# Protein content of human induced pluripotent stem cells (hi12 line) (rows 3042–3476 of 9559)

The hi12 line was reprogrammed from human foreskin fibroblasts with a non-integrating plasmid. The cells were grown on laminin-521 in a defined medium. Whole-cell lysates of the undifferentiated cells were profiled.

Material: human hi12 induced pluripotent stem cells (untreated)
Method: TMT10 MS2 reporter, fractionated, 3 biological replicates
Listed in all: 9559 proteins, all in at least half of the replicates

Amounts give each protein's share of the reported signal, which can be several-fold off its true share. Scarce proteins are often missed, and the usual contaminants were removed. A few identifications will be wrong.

rank,gene_name,accession,abundance (ppm)
3042,RUSF1,Q96GQ5,90
3043,LIMD1,Q9UGP4,90
3044,EIF1,P41567,90
3045,RTN4IP1,Q8WWV3,90
3046,GSTCD,Q8NEC7,90
3047,PHKB,Q93100,90
3048,TXNDC12,O95881,90
3049,RRAGC,Q9HB90,90
3050,INTS11,Q5TA45,90
3051,SNRPG/SNRPGP15,P62308,90
3052,ACOT13,Q9NPJ3,90
3053,TRIP4,Q15650,90
3054,MRM3,Q9HC36,90
3055,COL12A1,Q99715,90
3056,TPM2,A7XZE4,90
3057,FDXR,P22570,90
3058,CLCC1,Q96S66,90
3059,TONSL,Q96HA7,90
3060,HSDL1,Q3SXM5,90
3061,NSRP1,Q9H0G5,90
3062,LYPLAL1,Q5VWZ2,90
3063,FSD1,Q9BTV5,90
3064,SGO2,Q562F6,90
3065,SNRPB2,P08579,90
3066,GPX1,P07203,90
3067,REEP5,Q00765,90
3068,MRPL24,Q96A35,89
3069,SASS6,Q6UVJ0,89
3070,SCPEP1,Q9HB40,89
3071,MPST,P25325,89
3072,UIMC1,Q96RL1,89
3073,GLE1,Q53GS7,89
3074,CYB5R1,Q9UHQ9,89
3075,CLPP,Q16740,89
3076,PSMD7,P51665,89
3077,NUMB,P49757,89
3078,CCDC186,Q7Z3E2,89
3079,CFDP1,Q9UEE9,89
3080,CCDC59,Q9P031,89
3081,MRPL9,Q9BYD2,89
3082,OSBPL10,Q9BXB5,89
3083,DNMBP,Q6XZF7,89
3084,TJAP1,Q5JTD0,89
3085,SCML2,Q9UQR0,89
3086,TRAPPC11,Q7Z392,89
3087,IPO8,O15397,89
3088,ECI1,P42126,89
3089,LDAH,Q9H6V9,89
3090,ANKRD50,Q9ULJ7,89
3091,SCAF1,Q9H7N4,89
3092,WDFY3,Q8IZQ1,89
3093,AURKA,O14965,89
3094,SMNDC1,O75940,89
3095,EPB41L5,Q9HCM4,89
3096,RCC1L,Q96I51,88
3097,EPHA1,P21709,88
3098,UTP11,Q9Y3A2,88
3099,SNX9,Q9Y5X1,88
3100,BRAP,Q7Z569,88
3101,STAT6,P42226,88
3102,SOD2,P04179,88
3103,AGTPBP1,Q9UPW5,88
3104,NUDT9,Q9BW91,88
3105,RBM3,P98179,88
3106,SAP30BP,Q9UHR5,88
3107,TMA16,Q96EY4,88
3108,TRIM26,Q12899,88
3109,ERI1,Q8IV48,88
3110,FOXO1,Q12778,88
3111,IKBKG,Q9Y6K9,88
3112,SKA2,Q8WVK7,88
3113,PRKAA1,Q13131,88
3114,GMPPA,Q96IJ6,88
3115,AK1,P00568,88
3116,TCF25,Q9BQ70,88
3117,FAHD2A,Q96GK7,88
3118,GYG1,P46976,88
3119,CHMP2B,Q9UQN3,88
3120,RAB12,A0A3B3ITT1,88
3121,MYL6,P60660,88
3122,EIF4E2,O60573,88
3123,PPP2R5A,Q15172,87
3124,LEMD2,Q8NC56,87
3125,ZFYVE16,Q7Z3T8,87
3126,NIP7,Q9Y221,87
3127,NGDN,Q8NEJ9,87
3128,INTS9,Q9NV88,87
3129,ARFGEF3,Q5TH69,87
3130,KPNA1,P52294,87
3131,DVL2,O14641,87
3132,HOMER1,Q86YM7,87
3133,ARL8A,Q96BM9,87
3134,TRIM32,Q13049,87
3135,MTX3,Q5HYI7,87
3136,ESPL1,Q14674,87
3137,FAM120B,Q96EK7,87
3138,RAB9A,P51151,87
3139,SDE2,Q6IQ49,87
3140,HDAC3,O15379,87
3141,NGLY1,Q96IV0,87
3142,DDI2,Q5TDH0,87
3143,CHMP2A,O43633,87
3144,TP53I3,Q53FA7,87
3145,RIC8A,Q9NPQ8,87
3146,SRSF10,O75494,87
3147,MAP2K4,P45985,87
3148,EARS2,Q5JPH6,87
3149,SINHCAF,Q9NP50,87
3150,ARRB2,P32121,87
3151,TP53BP2,Q13625,87
3152,VIPAS39,Q9H9C1,87
3153,GALNT3,Q14435,87
3154,DBR1,Q9UK59,87
3155,DAPK3,O43293,86
3156,ARMC1,Q9NVT9,86
3157,ATAD2B,Q9ULI0,86
3158,EZH2,Q15910,86
3159,RAB8A,P61006,86
3160,PPP4R1,Q8TF05,86
3161,GAP43,P17677,86
3162,HIRA,P54198,86
3163,TUBB6,Q9BUF5,86
3164,RPAP2,Q8IXW5,86
3165,GGH,Q92820,86
3166,ANXA4,P09525,86
3167,RPAP1,Q9BWH6,86
3168,KLC4,Q9NSK0,86
3169,UBQLN1,Q9UMX0,86
3170,GFM2,Q969S9,86
3171,PARVA,Q9NVD7,86
3172,GMPR2,Q9P2T1,86
3173,DIABLO,Q9NR28,86
3174,FADS1,A0A0A0MR51,86
3175,FHIP2A,Q5W0V3,86
3176,ASPSCR1,Q9BZE9,86
3177,PRKAR2B,P31323,86
3178,QPRT,Q15274,86
3179,ZBTB24,O43167,86
3180,KDM6A,O15550,86
3181,GLB1,P16278,86
3182,EMC7,Q9NPA0,86
3183,SHC1,P29353,86
3184,GAN,Q9H2C0,86
3185,NOP16,Q9Y3C1,86
3186,ECE1,P42892,86
3187,SAAL1,Q96ER3,86
3188,ELOC,Q15369,86
3189,SLC2A1,P11166,85
3190,CRYZL1,O95825,85
3191,WASF2,Q9Y6W5,85
3192,AARSD1,Q9BTE6,85
3193,PAAF1,Q9BRP4,85
3194,ATG16L1,Q676U5,85
3195,PIKFYVE,Q9Y2I7,85
3196,PSMD9,O00233,85
3197,TNC,P24821,85
3198,UFSP2,Q9NUQ7,85
3199,JPH1,Q9HDC5,85
3200,RAD51AP1,Q96B01,85
3201,MEN1,O00255,85
3202,ARGLU1,Q9NWB6,85
3203,TMA7/TMA7B,Q9Y2S6,85
3204,MRPL10,Q7Z7H8,85
3205,RNASEH2A,O75792,85
3206,PRKCQ,Q04759,85
3207,DNPEP,Q9ULA0,85
3208,LCMT1,Q9UIC8,85
3209,MYSM1,Q5VVJ2,85
3210,NCBP2,P52298,85
3211,MRI1,Q9BV20,85
3212,FASTKD5,Q7L8L6,85
3213,NDUFA12,Q9UI09,85
3214,MTMR14,Q8NCE2,85
3215,ANP32B,Q92688,85
3216,STON1,Q9Y6Q2,85
3217,NUCB1,Q02818,85
3218,NMRAL1,Q9HBL8,85
3219,RBM42,Q9BTD8,85
3220,ACADSB,P45954,85
3221,IFT74,Q96LB3,85
3222,AHNAK2,Q8IVF2,85
3223,MAPRE2,Q15555,84
3224,TBC1D9B,Q66K14,84
3225,MCTS1,Q9ULC4,84
3226,CENPV,Q7Z7K6,84
3227,GMPPB,Q9Y5P6,84
3228,LSR,Q86X29,84
3229,IQSEC1,Q6DN90,84
3230,BCAP29,Q9UHQ4,84
3231,DYRK1A,Q13627,84
3232,MBD3,O95983,84
3233,TRMT2A,Q8IZ69,84
3234,PWWP2A,Q96N64,84
3235,CAVIN1,Q6NZI2,84
3236,WWC2,Q6AWC2,84
3237,PEX19/DCAF8,P40855,84
3238,CDK13,Q14004,84
3239,FAM98A,Q8NCA5,84
3240,CLSPN,Q9HAW4,84
3241,QKI,Q96PU8,84
3242,MRTFA,Q969V6,84
3243,GMEB1,Q9Y692,84
3244,SEMA4D,Q92854,84
3245,TXNDC9,O14530,84
3246,BCOR,Q6W2J9,84
3247,TUT1,Q9H6E5,84
3248,CD9,P21926,84
3249,POU2F1,P14859,84
3250,C1GALT1,Q9NS00,84
3251,PREPL,Q4J6C6,84
3252,MICU1,Q9BPX6,84
3253,RNF2,Q99496,84
3254,PEAK1,Q9H792,84
3255,HMBS,P08397,84
3256,GSTZ1,G3V5T0,84
3257,NDUFA8,P51970,83
3258,POLR2J,P52435,83
3259,HAUS1,Q96CS2,83
3260,DPM1,O60762,83
3261,DCTD,P32321,83
3262,RAD54B,Q9Y620,83
3263,KSR1,Q8IVT5,83
3264,LOXL2,Q9Y4K0,83
3265,RAD54L2,Q9Y4B4,83
3266,WDFY1,Q8IWB7,83
3267,ABRAXAS2,Q15018,83
3268,UAP1,Q16222,83
3269,DCP1B,Q8IZD4,83
3270,TUBG1/TUBG2,P23258,83
3271,PRXL2A,Q9BRX8,83
3272,FOXRED1,Q96CU9,83
3273,ATAD1,Q8NBU5,83
3274,PAFAH1B3,Q15102,83
3275,PMS2,P54278,83
3276,MRPL53,Q96EL3,83
3277,GTF2H2/GTF2H2C,Q13888,83
3278,ZFYVE1,Q9HBF4,82
3279,DAXX,Q9UER7,82
3280,HEBP2,Q9Y5Z4,82
3281,CEP135,Q66GS9,82
3282,TOP3A,Q13472,82
3283,CWC15,Q9P013,82
3284,CFAP298,P57076,82
3285,WDR59,Q6PJI9,82
3286,SSU72,Q9NP77,82
3287,CELF2,O95319,82
3288,TOR1AIP2,Q8NFQ8,82
3289,PAK4,O96013,82
3290,IKBKB,O14920,82
3291,MTF2,Q9Y483,82
3292,MRPL17,Q9NRX2,82
3293,RHOT1,Q8IXI2,82
3294,PYGM,P11217,82
3295,TTC28,Q96AY4,82
3296,SURF4,O15260,82
3297,DSCC1,Q9BVC3,82
3298,POGLUT3,Q7Z4H8,82
3299,RTF2,Q9BY42,82
3300,ISG20L2,Q9H9L3,82
3301,MANF,P55145,82
3302,GPX4,P36969,82
3303,VPS53,Q5VIR6,82
3304,ME1,P48163,82
3305,GAR1,Q9NY12,82
3306,MTX1,Q13505,82
3307,FIBP,O43427,82
3308,SMAP1,Q8IYB5,82
3309,CDYL,Q9Y232,82
3310,HINT1,P49773,82
3311,PIN1,Q13526,82
3312,NCOA2,Q15596,81
3313,TTF1,Q15361,81
3314,MRPS7,Q9Y2R9,81
3315,SLU7,O95391,81
3316,VRK2,Q86Y07,81
3317,WDR89,Q96FK6,81
3318,HEATR5B,Q9P2D3,81
3319,SRSF4,Q08170,81
3320,MVD,P53602,81
3321,CCDC9,A0A2R8Y4Z8,81
3322,STX7,O15400,81
3323,HLA-C,P10321,81
3324,SELENBP1,Q13228,81
3325,NECTIN2,Q92692,81
3326,PRKCA,P17252,81
3327,CABIN1,Q9Y6J0,81
3328,CD63,P08962,81
3329,INTS2,Q9H0H0,81
3330,SUGP1,Q8IWZ8,81
3331,CTSA,P10619,81
3332,FER,P16591,81
3333,GRHL2,Q6ISB3,80
3334,SRP19,P09132,80
3335,KMT2B,Q9UMN6,80
3336,UNG,P13051,80
3337,FASTKD2,Q9NYY8,80
3338,AFF4,Q9UHB7,80
3339,DDT/DDTL,P30046,80
3340,SCARB2,Q14108,80
3341,FZD7,O75084,80
3342,SLC44A2,Q8IWA5,80
3343,SNCG,O76070,80
3344,CFAP20,Q9Y6A4,80
3345,STX18,Q9P2W9,80
3346,LPCAT3,Q6P1A2,80
3347,NSUN5,Q96P11,80
3348,ZNF185,O15231,80
3349,SMG7,Q92540,80
3350,OTULIN,Q96BN8,80
3351,BICD2,Q8TD16,80
3352,ABT1,Q9ULW3,80
3353,NIBAN1,Q9BZQ8,80
3354,SEC24A,O95486,80
3355,DCUN1D5,Q9BTE7,80
3356,BCKDHA,P12694,80
3357,PTPRS,Q13332,80
3358,POLR1C,O15160,80
3359,PTGFRN,Q9P2B2,80
3360,NIT1,Q86X76,80
3361,PACS1,Q6VY07,80
3362,FAM111B,Q6SJ93,80
3363,GTF2H1,P32780,80
3364,GTPBP2,Q9BX10,79
3365,UBLCP1,Q8WVY7,79
3366,SLC25A1,P53007,79
3367,GCA,P28676,79
3368,WFS1,O76024,79
3369,HAPLN3,Q96S86,79
3370,FNTA,P49354,79
3371,SLC7A5,Q01650,79
3372,AMT,P48728,79
3373,MAP4K5,Q9Y4K4,79
3374,SRSF5,Q13243,79
3375,TLE1,Q04724,79
3376,ICA1,Q05084,79
3377,POLR3G,O15318,79
3378,MTIF2,P46199,79
3379,RBIS,Q8N0T1,79
3380,CDC6,Q99741,79
3381,PLPBP,O94903,79
3382,SNTB1,Q13884,79
3383,FBXW11/BTRC,Q9UKB1,79
3384,MRPS31,Q92665,79
3385,TRIM5,Q9C035,79
3386,COG3,Q96JB2,79
3387,INA,Q16352,79
3388,SEC11A,P67812,79
3389,HEXA,P06865,79
3390,ABCB6,Q9NP58,79
3391,DDX28,Q9NUL7,79
3392,PRPF39,Q86UA1,79
3393,AIP,O00170,79
3394,CSTF2,P33240,79
3395,SP3,Q02447,79
3396,DDAH2,O95865,79
3397,QNG1,Q5T6V5,79
3398,RDH14,Q9HBH5,79
3399,MRPL47,Q9HD33,79
3400,MRPL50,Q8N5N7,79
3401,ORC6,Q9Y5N6,79
3402,PEX14,O75381,79
3403,PHF14,O94880,79
3404,EIF2B5,Q13144,79
3405,PKP4,Q99569,79
3406,SH3D19,Q5HYK7,79
3407,ADI1,Q9BV57,79
3408,AATF,Q9NY61,78
3409,MRPL2,Q5T653,78
3410,ERGIC1,Q969X5,78
3411,CIAO1,O76071,78
3412,TST,Q16762,78
3413,MTX2,O75431,78
3414,CETN2,P41208,78
3415,ERAP1,Q9NZ08,78
3416,ACTR8,Q9H981,78
3417,RAD18,Q9NS91,78
3418,ERLEC1,Q96DZ1,78
3419,RPS4Y1,P22090,78
3420,BANF1,O75531,78
3421,TACC2,O95359,78
3422,SYT1,P21579,78
3423,CMIP,Q8IY22,78
3424,H2BC21,Q16778,78
3425,KHDC4,Q7Z7F0,78
3426,GHITM,Q9H3K2,78
3427,ARMC9,Q7Z3E5,78
3428,SNX4,O95219,78
3429,NFRKB,Q6P4R8,78
3430,SKA1,Q96BD8,78
3431,PGLYRP2,Q96PD5,78
3432,TFB2M,Q9H5Q4,78
3433,MAPK8,P45983,78
3434,GNPAT,O15228,78
3435,CCDC12,Q8WUD4,78
3436,TBCC,Q15814,77
3437,ANAPC4,Q9UJX5,77
3438,TTI1,O43156,77
3439,TAF2,Q6P1X5,77
3440,ATP6V0D1,P61421,77
3441,PURB,Q96QR8,77
3442,HMGN3,Q15651,77
3443,LIMD2,Q9BT23,77
3444,NTPCR,Q9BSD7,77
3445,OGFR,Q9NZT2,77
3446,MAN1B1,Q9UKM7,77
3447,PCYT1A,P49585,77
3448,USP22,Q9UPT9,77
3449,FAR1,Q8WVX9,77
3450,KIF7,Q2M1P5,77
3451,MBOAT7,Q96N66,77
3452,OFD1,O75665,77
3453,PIAS1,O75925,77
3454,LCK,P06239,77
3455,SLC12A2,P55011,77
3456,FAM193A,P78312,77
3457,MALT1,Q9UDY8,77
3458,PDCD2,Q16342,77
3459,RNF31,Q96EP0,77
3460,HSPA13,P48723,77
3461,SARDH,Q9UL12,77
3462,RAB23,Q9ULC3,77
3463,PRPF18,Q99633,77
3464,MRPS30,Q9NP92,77
3465,DUS3L,Q96G46,77
3466,MAP2K7,O14733,77
3467,PAPSS2,O95340,77
3468,PEX5,P50542,77
3469,RABL6,Q3YEC7,77
3470,MRPS23,Q9Y3D9,76
3471,RAB3D,O95716,76
3472,MRPL22,Q9NWU5,76
3473,FN3K,Q9H479,76
3474,GAA,P10253,76
3475,GATB,O75879,76
3476,SDF4,Q9BRK5,76